NRAS – NRAS proto-onco, GTPase, Canis lupus

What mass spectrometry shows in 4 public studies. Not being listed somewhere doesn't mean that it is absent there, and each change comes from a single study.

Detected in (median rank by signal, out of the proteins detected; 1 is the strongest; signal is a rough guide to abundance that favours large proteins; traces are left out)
* endothelial colony-forming cells  rank 1800 of 7200 (1 study)

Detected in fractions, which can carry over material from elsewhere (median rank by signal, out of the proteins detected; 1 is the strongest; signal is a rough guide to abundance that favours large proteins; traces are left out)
* dog uterine stromal cells, extracellular vesicles  rank 180 of 2200 (1 study)

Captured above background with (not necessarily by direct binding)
* anti-GFP pull-downs from MDCK-C7 cells expressing tagged human claudins or GFP; claudin 12 pull-down vs GFP alone: 3.1x (n=4)
* streptavidin pull-downs of APEX2 proximity-labelled proteins from MDCK-II cells; Pals1-APEX2-EGFP (0 min) vs NES-APEX2 control: 2.9x (n=4)